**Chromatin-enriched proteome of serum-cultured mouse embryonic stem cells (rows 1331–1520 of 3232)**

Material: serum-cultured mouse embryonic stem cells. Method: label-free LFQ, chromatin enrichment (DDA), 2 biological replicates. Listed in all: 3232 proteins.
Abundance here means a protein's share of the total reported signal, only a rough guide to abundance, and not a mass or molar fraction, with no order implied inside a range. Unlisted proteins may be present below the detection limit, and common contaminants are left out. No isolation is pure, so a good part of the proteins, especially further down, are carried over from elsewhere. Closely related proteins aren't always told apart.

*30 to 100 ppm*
A430005L14Rik UPF0688 protein C1orf174 homolog [annotated in: nucleus]
Acap2 Arf-GAP with coiled-coil, ANK repeat and PH domain-containing protein 2 [annotated in: endosome membrane and cell membrane]
Adss2 Adenylosuccinate synthetase isozyme 2 [annotated in: cytoplasm and mitochondrion]
Aff4 AF4/FMR2 family member 4 [annotated in: nucleus and chromosome]
Anapc1 Anaphase-promoting complex subunit 1
Ankrd11 Ankyrin repeat domain-containing protein 11 [annotated in: nucleus]
Anxa6 Annexin A6 [annotated in: cytoplasm and melanosome]
Ap2a1 AP-2 complex subunit alpha-1 [annotated in: cell membrane and membrane]
Arid1b AT-rich interactive domain-containing protein 1B [annotated in: nucleus]
Atm Serine-protein kinase ATM [annotated in: nucleus and cytoplasmic vesicle]
Bag4 BAG family molecular chaperone regulator 4 [annotated in: cytoplasm]
Bicral BRD4-interacting chromatin-remodeling complex-associated protein-like
Bola2 BolA-like protein 2 [annotated in: cytoplasm and nucleus]
Cactin Splicing factor Cactin [annotated in: nucleus and cytoplasm]
Capza2 F-actin-capping protein subunit alpha-2
Carm1 Histone-arginine methyltransferase CARM1 [annotated in: nucleus and cytoplasm]
Carnmt1 Carnosine N-methyltransferase [annotated in: cytoplasm and cytosol]
Cars1 Cysteine--tRNA ligase, cytoplasmic [annotated in: cytoplasm]
Cbll1 E3 ubiquitin-protein ligase Hakai [annotated in: nucleus and nucleoplasm]
Ccdc25 Coiled-coil domain-containing protein 25 [annotated in: cell membrane and endomembrane system]
Ccdc6 Coiled-coil domain-containing protein 6 [annotated in: cytoplasm and cytoskeleton]
Ccnt2 Cyclin-T2 [annotated in: cytoplasm and perinuclear region]
Cdc20 Cell division cycle protein 20 homolog [annotated in: cytoplasm and cytoskeleton]
Cenpu Centromere protein U [annotated in: cytoplasm and nucleus]
Chaf1a Chromatin assembly factor 1 subunit A [annotated in: nucleus]
Chd7 Chromodomain-helicase-DNA-binding protein 7 [annotated in: nucleus]
Chmp4b Charged multivesicular body protein 4b [annotated in: cytoplasm and cytosol]
Cit Citron Rho-interacting kinase [annotated in: cytoplasm]
Ckap2 Cytoskeleton-associated protein 2 [annotated in: cytoplasm and cytoskeleton]
Ckap5 Cytoskeleton-associated protein 5 [annotated in: cytoplasm and cytoskeleton]
Cnot1 CCR4-NOT transcription complex subunit 1 [annotated in: cytoplasm and p-body]
Cops3 COP9 signalosome complex subunit 3 [annotated in: cytoplasm and nucleus]
Cotl1 Coactosin-like protein [annotated in: cytoplasm and cytoskeleton]
Csnk1e Casein kinase I isoform epsilon [annotated in: cytoplasm and nucleus]
Ctdspl2 CTD small phosphatase-like protein 2
Dbr1 Lariat debranching enzyme [annotated in: nucleus]
Dcps m7GpppX diphosphatase [annotated in: cytoplasm and nucleus]
Dcun1d5 DCN1-like protein 5 [annotated in: nucleus and cytoplasm]
Ddx6 Probable ATP-dependent RNA helicase DDX6 [annotated in: cytoplasm and p-body]
Dgcr8 Microprocessor complex subunit DGCR8 [annotated in: nucleus and nucleolus]
Dnajc17 DnaJ homolog subfamily C member 17 [annotated in: cytoplasm and nucleus]
Eef1d Elongation factor 1-delta [annotated in: nucleus]
Eif1/Eif1b Eukaryotic translation initiation factor 1 [annotated in: cytoplasm]
Eif2a Eukaryotic translation initiation factor 2A
Eif3b Eukaryotic translation initiation factor 3 subunit B [annotated in: cytoplasm and stress granule]
Eif3c Eukaryotic translation initiation factor 3 subunit C [annotated in: cytoplasm]
Eif4e Eukaryotic translation initiation factor 4E [annotated in: cytoplasm and p-body]
Emsy BRCA2-interacting transcriptional repressor EMSY [annotated in: nucleus]
Enah Protein enabled homolog [annotated in: cytoplasm and cytoskeleton]
Eprs1 Bifunctional glutamate/proline--tRNA ligase [annotated in: cytoplasm and cytosol]
Ercc3 General transcription and DNA repair factor IIH helicase/translocase subunit XPB [annotated in: nucleus]
Esd S-formylglutathione hydrolase [annotated in: cytoplasm and cytoplasmic vesicle]
Exosc4 Exosome complex component RRP41 [annotated in: cytoplasm and nucleus]
Exosc6 Exosome complex component MTR3 [annotated in: cytoplasm and nucleus]
Exosc7 Exosome complex exonuclease RRP42 [annotated in: nucleus and nucleolus]
Ezr Ezrin [annotated in: apical cell membrane and cell projection]
Fabp5 Fatty acid-binding protein 5 [annotated in: cytoplasm and nucleus]
Fignl1 Fidgetin-like protein 1 [annotated in: nucleus and cytoplasm]
G3bp1 Ras GTPase-activating protein-binding protein 1 [annotated in: cytoplasm and cytosol]
G3bp2 Ras GTPase-activating protein-binding protein 2 [annotated in: cytoplasm and stress granule]
Gclm Glutamate--cysteine ligase regulatory subunit
Gemin4 Gem (Nuclear organelle) associated protein 4
Get3 ATPase GET3 [annotated in: cytoplasm and endoplasmic reticulum]
Gipc1 PDZ domain-containing protein GIPC1 [annotated in: cytoplasm and membrane]
Gm14399 Predicted gene 14399
Gps1 COP9 signalosome complex subunit 1 [annotated in: cytoplasm and nucleus]
Gstp1 Glutathione S-transferase P 1 [annotated in: cytoplasm and mitochondrion]
Hira Protein HIRA [annotated in: nucleus and pml body]
Hmgb3 High mobility group protein B3 [annotated in: nucleus and chromosome]
Ice2 Little elongation complex subunit 2 [annotated in: nucleus]
Igbp1 Immunoglobulin-binding protein 1 [annotated in: cytoplasm]
Ing5 Inhibitor of growth protein 5 [annotated in: nucleus and chromosome]
Ino80 Chromatin-remodeling ATPase INO80 [annotated in: cytoplasm and nucleus]
Ints12 Integrator complex subunit 12 [annotated in: nucleus]
Ints2 Integrator complex subunit 2 [annotated in: nucleus and cytoplasm]
Ipo11 Importin-11 [annotated in: cytoplasm and nucleus]
Itgb1 Integrin beta-1 [annotated in: cell membrane and cell projection]
Kansl1 KAT8 regulatory NSL complex subunit 1 [annotated in: nucleus and chromosome]
Kdm6a Lysine-specific demethylase 6A [annotated in: nucleus]
Kif5b Kinesin-1 heavy chain [annotated in: cytoplasm and cytoskeleton]
Kin DNA/RNA-binding protein KIN17 [annotated in: nucleus and cytoplasm]
Kmt2a Histone-lysine N-methyltransferase 2A [annotated in: nucleus]
Kpna1 Importin subunit alpha-5 [annotated in: cytoplasm and nucleus]
Kpna6 Importin subunit alpha-7 [annotated in: cytoplasm]
Lama1 Laminin subunit alpha-1 [annotated in: secreted and extracellular space]
Mad2l1 Mitotic spindle assembly checkpoint protein MAD2A [annotated in: nucleus and chromosome]
Mapre1 Microtubule-associated protein RP/EB family member 1 [annotated in: cytoplasm and cytoskeleton]
Mdh1 Malate dehydrogenase, cytoplasmic [annotated in: cytoplasm and cytosol]
Mecp2 Methyl-CpG-binding protein 2 [annotated in: nucleus]
Med1 Mediator of RNA polymerase II transcription subunit 1 [annotated in: nucleus]
Med14 Mediator of RNA polymerase II transcription subunit 14 [annotated in: nucleus]
Men1 Menin [annotated in: nucleus]
Mideas Mitotic deacetylase associated SANT domain protein
Mlf2 Myeloid leukemia factor 2 [annotated in: cytoplasm and nucleus]
Mlh1 DNA mismatch repair protein Mlh1 [annotated in: nucleus and chromosome]
Mprip Myosin phosphatase Rho-interacting protein
Msn Moesin [annotated in: cell membrane and cytoplasm]
Nampt Nicotinamide phosphoribosyltransferase [annotated in: nucleus and cytoplasm]
Nanog Homeobox protein NANOG [annotated in: nucleus]
Nans N-acetylneuraminate-9-phosphate synthase [annotated in: cytoplasm]
Nelfcd Negative elongation factor D [annotated in: nucleus]
Nkap NF-kappa-B-activating protein [annotated in: nucleus]
Nmd3 60S ribosomal export protein NMD3 [annotated in: cytoplasm and nucleus]
Npat Protein NPAT [annotated in: nucleus]
Nrde2 Nuclear exosome regulator NRDE2 [annotated in: nucleus and nucleolus]
Nrf1 Nuclear respiratory factor 1 [annotated in: nucleus]
Nsf Vesicle-fusing ATPase [annotated in: cytoplasm]
Nsmce3 Non-structural maintenance of chromosomes element 3 homolog [annotated in: cytoplasm and nucleus]
Nudcd2 NudC domain-containing protein 2 [annotated in: chromosome and centromere]
Nudt16l1 Tudor-interacting repair regulator protein [annotated in: nucleus]
Nup210 Nuclear pore membrane glycoprotein 210 [annotated in: nucleus and nuclear pore complex]
Nxt1/Nxt2 NTF2-related export protein 1 [annotated in: nucleus and cytoplasm]
Paxip1 PAX-interacting protein 1 [annotated in: nucleus and chromosome]
Pcgf6 Polycomb group RING finger protein 6 [annotated in: nucleus]
Pfkl ATP-dependent 6-phosphofructokinase, liver type [annotated in: cytoplasm]
Pgls 6-phosphogluconolactonase [annotated in: cytoplasm]
Phf14 PHD finger protein 14 [annotated in: nucleus and chromosome]
Phrf1 PHD and RING finger domain-containing protein 1
Pin4 Peptidyl-prolyl cis-trans isomerase NIMA-interacting 4 [annotated in: nucleus and nucleolus]
Pnkp Bifunctional polynucleotide phosphatase/kinase [annotated in: nucleus]
Polr1c DNA-directed RNA polymerases I and III subunit RPAC1 [annotated in: nucleus and cytoplasm]
Polr2c DNA-directed RNA polymerase II subunit RPB3 [annotated in: nucleus]
Polr2g DNA-directed RNA polymerase II subunit RPB7 [annotated in: nucleus]
Polr2h DNA-directed RNA polymerases I, II, and III subunit RPABC3 [annotated in: nucleus and nucleolus]
Pphln1 Periphilin-1 [annotated in: nucleus and cytoplasm]
Ppie Peptidyl-prolyl cis-trans isomerase E [annotated in: nucleus]
Ppp2r1b Serine/threonine-protein phosphatase 2A 65 kDa regulatory subunit A beta isoform
Ppp2r2a Serine/threonine-protein phosphatase 2A 55 kDa regulatory subunit B alpha isoform
Ppp2r5d Serine/threonine-protein phosphatase 2A 56 kDa regulatory subunit
Prdx6 Peroxiredoxin-6 [annotated in: cytoplasm and lysosome]
Prkrip1 PRKR-interacting protein 1 [annotated in: nucleus and nucleolus]
Prr12 Proline-rich protein 12 [annotated in: nucleus and postsynaptic density]
Psmd11 26S proteasome non-ATPase regulatory subunit 11
Psmd3 26S proteasome non-ATPase regulatory subunit 3
Ptbp3 Polypyrimidine tract-binding protein 3
Q3TQI7 Splicing factor C9orf78 homolog [annotated in: nucleus and chromosome]
Rad51 DNA repair protein RAD51 homolog 1 [annotated in: nucleus and cytoplasm]
Rbm12b1 RNA-binding protein 12B-A
Rbmx2 RNA-binding motif protein, X-linked 2 [annotated in: nucleus]
Rfx1 MHC class II regulatory factor RFX1 [annotated in: nucleus]
Rhoa Transforming protein RhoA [annotated in: cell membrane and cytoplasm]
Rlf Rearranged L-myc fusion sequence
Rpl19 Large ribosomal subunit protein eL19 [annotated in: cytoplasm]
Rpl21 Large ribosomal subunit protein eL21 [annotated in: cytoplasm and cytosol]
Rpl31 Large ribosomal subunit protein eL31 [annotated in: cytoplasm]
Rpl35 Large ribosomal subunit protein uL29 [annotated in: cytoplasm]
Rprd1a Regulation of nuclear pre-mRNA domain-containing protein 1A [annotated in: nucleus]
Rps12 Small ribosomal subunit protein eS12 [annotated in: nucleus and nucleolus]
Rps17 Small ribosomal subunit protein eS17 [annotated in: cytoplasm and nucleus]
Rps3 Small ribosomal subunit protein uS3 [annotated in: cytoplasm and nucleus]
Rpsa Small ribosomal subunit protein uS2 [annotated in: cell membrane and cytoplasm]
Samhd1 Deoxynucleoside triphosphate triphosphohydrolase SAMHD1 [annotated in: nucleus and chromosome]
Scaf1 Splicing factor, arginine/serine-rich 19 [annotated in: nucleus]
Selenoh Selenoprotein H
Sf3b4 Splicing factor 3B subunit 4 [annotated in: nucleus]
Sgpl1 Sphingosine-1-phosphate lyase 1 [annotated in: endoplasmic reticulum]
Shmt1 Serine hydroxymethyltransferase, cytosolic [annotated in: cytoplasm]
Skic8 Superkiller complex protein 8 [annotated in: nucleus and cytoplasm]
Skp1 S-phase kinase-associated protein 1
Snrpe Small nuclear ribonucleoprotein E [annotated in: cytoplasm and cytosol]
Snrpf Small nuclear ribonucleoprotein F [annotated in: cytoplasm and cytosol]
Sod1 Superoxide dismutase [Cu-Zn] [annotated in: cytoplasm and nucleus]
Spdl1 Protein Spindly [annotated in: cytoplasm and cytoskeleton]
Suds3 Sin3 histone deacetylase corepressor complex component SDS3 [annotated in: nucleus]
Syne2 Nesprin-2 [annotated in: nucleus and sarcoplasmic reticulum membrane]
Taf1 Transcription initiation factor TFIID subunit 1 [annotated in: nucleus]
Taf4 TATA-box binding protein associated factor 4
Taf5 Transcription initiation factor TFIID subunit 5 [annotated in: nucleus]
Taf5l TAF5-like RNA polymerase II p300/CBP-associated factor-associated factor 65 kDa subunit 5L [annotated in: nucleus]
Tars1 Threonine--tRNA ligase 1, cytoplasmic [annotated in: cytoplasm]
Tbl1xr1 F-box-like/WD repeat-containing protein TBL1XR1 [annotated in: nucleus]
Tdp2 Tyrosyl-DNA phosphodiesterase 2 [annotated in: nucleus and pml body]
Thoc7 THO complex subunit 7 homolog [annotated in: cytoplasm and nucleus]
Thyn1 Thymocyte nuclear protein 1 [annotated in: nucleus]
Tnpo2 Transportin-2 [annotated in: cytoplasm and nucleus]
Tp53 Cellular tumor antigen p53 [annotated in: cytoplasm and nucleus]
Tpm1 Tropomyosin 1, alpha
Trim25 E3 ubiquitin/ISG15 ligase TRIM25 [annotated in: cytoplasm and stress granule]
Ubqln4 Ubiquilin-4 [annotated in: nucleus and cytoplasm]
Uchl5 Ubiquitin carboxyl-terminal hydrolase isozyme L5 [annotated in: cytoplasm and nucleus]
Usp4 Ubiquitin carboxyl-terminal hydrolase 4 [annotated in: cytoplasm and nucleus]
Utp23 rRNA-processing protein UTP23 homolog [annotated in: nucleus and nucleolus]
Vps4b Vacuolar protein sorting-associated protein 4B [annotated in: late endosome membrane]
Wdtc1 WD and tetratricopeptide repeats protein 1
Zmat2 Zinc finger matrin-type protein 2 [annotated in: nucleus]
Znf428 Zinc finger protein 428
Znf451 E3 SUMO-protein ligase ZNF451 [annotated in: nucleus and pml body]
Znf593 Zinc finger protein 593 [annotated in: nucleus and nucleolus]
Znf655 Zinc finger protein 655 [annotated in: nucleus]
Zscan21 Zinc finger and SCAN domain-containing protein 21 [annotated in: nucleus]